# LOC100499912 Small ribosomal subunit protein uS10 domain-containing protein in Glycine max

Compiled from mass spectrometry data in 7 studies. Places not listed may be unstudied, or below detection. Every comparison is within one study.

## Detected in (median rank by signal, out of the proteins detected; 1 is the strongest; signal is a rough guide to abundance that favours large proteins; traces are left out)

- miso (microbial community with Glycine max) | #170 of 1200 (1 study)
- tofu | #220 of 1300 (1 study)
- leaf | #580 of 4500 (2 studies, 480 to 690)
- tempeh (microbial community with Glycine max) | #550 of 1100 (1 study)
- alternative protein food | #1500 of 4300 (1 study)
- seed | #1500 of 3500 (1 study)
- radicle | #1700 of 3100 (1 study)
- root | #2600 of 5500 (1 study)

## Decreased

- first trifoliate leaves of soybean (Williams 82) seedlings grown hydroponically | low phosphate vs high phosphate | quantified only in High phosphate (n=3)